# BLZF1 Golgin-45 in Homo sapiens [Q9H2G9]

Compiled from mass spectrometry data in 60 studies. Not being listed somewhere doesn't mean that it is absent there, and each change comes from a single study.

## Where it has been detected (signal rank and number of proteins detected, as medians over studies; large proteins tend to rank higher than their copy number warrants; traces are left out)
  prostate cancer cells  no. 1200 of 2000 (1 study)
  K029A cells  no. 3300 of 6300 (1 study)
  HEK293T cells  no. 4000 of 7600 (3 studies, 3700 to 6800)
  HFFF-TERT fibroblasts (Homo sapiens with human cytomegalovirus)  no. 4000 of 7300 (1 study)
  Huh7 cells  no. 4800 of 9800 (3 studies, 3800 to 6800)
  HT-1080 cells  no. 4700 of 8900 (1 study)
  mesenchymal stem cells  no. 4200 of 6900 (2 studies, 3600 to 4800)
  MD55A3 cells  no. 4400 of 7700 (1 study)
  dermal fibroblasts  no. 3900 of 5900 (1 study)
  PEO1 cells  no. 4200 of 6300 (1 study)
  LS180 cells  no. 5700 of 11000 (1 study)
  CD4+ T cells  no. 4900 of 7700 (1 study)
  THP-1 macrophages  no. 4700 of 7100 (1 study)
  HFFF-TERT fibroblasts (Homo sapiens with Human betaherpesvirus 5)  no. 4800 of 7000 (2 studies, 4200 to 5300)
  MDA-MB-468 cells  no. 6000 of 11000 (1 study)
  SU.86.86 cells  no. 5200 of 7900 (1 study)
  kidney tubular epithelial cells  no. 5700 of 9200 (1 study)
  NCI-H929 cells  no. 5500 of 8500 (1 study)
  SK-MEL-28 cells  no. 6200 of 11000 (1 study)
  MCF7 cells  no. 5600 of 8900 (1 study)
  Flp-In T-REx 293 cells  no. 5500 of 8300 (1 study)
  HEK293 cells  no. 5900 of 8900 (3 studies, 5700 to 6600)
  embryoid bodies  no. 6000 of 8900 (1 study)
  embryonic stem cells  no. 6000 of 8900 (1 study)
  foreskin fibroblasts  no. 6000 of 8800 (1 study)
  1321N1 cells  no. 6900 of 11000 (1 study)
  PC-3 cells  no. 6300 of 9000 (1 study)
  HCT116 cells  no. 7000 of 11000 (1 study)

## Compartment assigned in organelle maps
  Golgi apparatus, including endosome and lysosome  HCC827 cells, MCF7 cells, NCI-H322 cells
  golgi apparatus  HEK293 cells, SGBS adipocytes

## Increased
  human A549 lung epithelial cells carrying an ISG15-promoter Renilla reporter (AIR cells) | IFN-beta deltaS13 10x vs mock | 1.8-fold (n=3)
  differentiated polarized monolayers of human ARPE-19 cells | LPS (24 h) vs untreated | 1.3-fold (n=3)
  primary B cells isolated from human peripheral blood and cultured | EBV infection (2 days) vs uninfected | 1.7-fold (n=3)
  cultured human cells (FamC set) | Torin plus ATR inhibitor vs Torin alone | 1.4-fold (n=4)
  human fibroblast cells | Sendai virus (6 h) vs uninfected | 1.4-fold (n=2)
  human fibroblast cells | Sendai virus (8 h) vs uninfected | 1.7-fold (n=2)
  human HEK293T cells | MG132 vs DMSO in complete medium | 4.4-fold (n=4)
  human HEK293T cells | MG132 vs DMSO in cysteine-free medium | 4.9-fold (n=4)
  human HFFF-TERT fibroblasts | MG132 (from 2 h after infection) vs no MG132, in vaccinia virus infection at 12 h | 2.8-fold (n=3)
  human IMR90 lung fibroblasts | 8 uM Bortezomib (4 h) vs untreated, proliferative cells | 2-fold (n=4)
  human IMR90 lung fibroblasts | 8 uM Bortezomib (4 h) vs untreated, senescent cells | 1.9-fold (n=4)
  human induced pluripotent stem cells 201B7 vs human dermal fibroblasts HDF1388 in culture | iPSC 201B7 vs parental dermal fibroblasts | 2.4-fold (n=3)
  human Ff-I01 iPSCs differentiated into hepatocyte-like cells in 2D culture | day 13 of differentiation vs day 0 iPSCs | 2.5-fold (n=3)
  human Ff-I01 iPSCs differentiated into hepatocyte-like cells in 2D culture | day 17 of differentiation vs day 0 iPSCs | 3.7-fold (n=2)
  human Ff-I01 iPSCs differentiated into hepatocyte-like cells in 2D culture | day 21 of differentiation vs day 0 iPSCs | 4.5-fold (n=3)
  lysosomes isolated by Lyso-IP from human K562 CRISPRi cells (total lysosomal extract) | ATP6V1E1 knockdown vs non-targeting control | 1.8-fold (n=3)
  human K562 cells stably transduced with a lentiviral vector | LIN28A overexpression vs empty vector | 1.6-fold (n=3)
  human MCF7 breast cancer cells | STARD7 shRNA knockdown vs control shRNA | 1.6-fold (n=3)
  human OMM2.5 uveal melanoma cells expressing Cas9 with a doxycycline-inducible CDS2 sgRNA | doxycycline-induced CDS2 knockout vs DMSO vehicle | 1.5-fold (n=3)
  human OPM2 multiple myeloma cells | 3 nM carfilzomib (16 h) vs DMSO | 1.5-fold (n=3)
  human ReNcell neural stem cells differentiated into neurons | day 18 vs day 0 of neuronal induction, 2D culture | 1.5-fold (n=2)
  human ReNcell neural stem cells differentiated into neurons | day 8 vs day 0 of neuronal induction, 3D culture | 2.5-fold (n=2)
  human ReNcell neural stem cells differentiated into neurons | day 18 vs day 0 of neuronal induction, 3D culture | 3.4-fold (n=2)
  human THP-1 monocytic cells | 40 nM bis-HTE-dd-cGAMP for 18 h vs untreated | 1.6-fold (n=4)
  PMA-differentiated human THP-1 macrophages | heat-inactivated MVA (12 h) vs mock-infected (12 h) | 1.4-fold (n=2)
  human TOV-112D ovarian cancer cells treated with transfection reagent | tRNALeu(TAA) transfection vs no tRNA, both with 100 nM camptothecin | 1.6-fold (n=3)

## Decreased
  cultured human cells (FamC set) | Torin vs DMSO | 1.3-fold (n=4)
  in vitro differentiated human SGBS adipocytes | 10 µM TCBPS vs DMSO (8 days) | 1.7-fold (n=4)

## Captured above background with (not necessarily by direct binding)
  anti-HA pull-downs from human cultured cells arrested in mitosis with nocodazole and treated with BI-2536 | PLK1-3HA pull-down vs control pull-down | quantified only in PLK1-3HA (n=6)
  streptavidin pull-downs from human Flp-In T-REx HEK293 cells expressing BirA* fusion proteins, treated with tetracycline and biotin | EPHB6-BirA*-FLAG pull-down vs YFP-BirA*-FLAG control | quantified only in EPHB6 bait (n=3)
  APEX2 proximity-labelling streptavidin pull-downs from human HEK293 Flp-In T-REx cells | APEX2-ULK1 vs APEX2 alone, both with non-targeting siRNA | 4.8-fold (n=3)
  GFP-Trap pull-downs from human HEK293 cells overexpressing EGFP-tagged constructs | EGFP-MAST1 truncation mast27 pull-down vs EGFP alone | quantified only in MAST1 trunc 27 (n=3)
  GFP-Trap pull-downs from human HEK293 cells overexpressing EGFP-tagged constructs | EGFP-MAST1 truncation mast116 pull-down vs EGFP alone | quantified only in MAST1 trunc 116 (n=3)
  GFP-Trap pull-downs from human HEK293 cells overexpressing EGFP-tagged constructs | EGFP-MAST1 truncation mast168 pull-down vs EGFP alone | quantified only in MAST1 trunc 168 (n=3)
  streptavidin pull-downs of biotinylated proteins from human Flp-In T-REx 293 cells expressing TurboID fusions | TurboID-TMEM192 vs cytosolic TurboID-NES, both after starvation and replenishment | quantified only in TMEM192 replenished (n=3)
  streptavidin pull-downs from human HEK293 T-REx cells expressing BirA*-FLAG fusions, induced with tetracycline and treated with biotin | EPHA2-BirA*-FLAG BioID vs YFP-BirA*-FLAG control | quantified only in EPHA2 BioID (n=3)
  streptavidin pull-downs of biotinylated proteins from human RKO cells expressing TurboID-TRIM52 vs streptavidin pull-downs of biotinylated proteins from human RKO cells expressing TurboID-EGFP | TurboID-TRIM52 pull-down vs TurboID-EGFP pull-down, both with epoxomicin | 4.6-fold (n=3)

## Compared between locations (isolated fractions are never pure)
  Homo sapiens A549 cells | late vs early endosomes, infected without amphotericin B | 6-fold lower (n=3)

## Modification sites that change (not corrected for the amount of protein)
  K218 GlyGly(K) remnant of ubiquitin and ISG15 conjugation (Q9H2G9): lipid droplets isolated from oleic acid-treated, Mycobacterium tuberculosis-infected human THP-1 macrophages | ISG15 knockdown vs control | quantified only in Control (n=3)
  K53 GlyGly(K) remnant of ubiquitin and ISG15 conjugation (Q9H2G9): lipid droplets isolated from oleic acid-treated, Mycobacterium tuberculosis-infected human THP-1 macrophages | ISG15 knockdown vs control | quantified only in Control (n=3)
  S15 phosphorylation (Q9H2G9): human A549 cells | HBSS starvation (1 h) vs fed DMEM | 1.5-fold lower (n=6)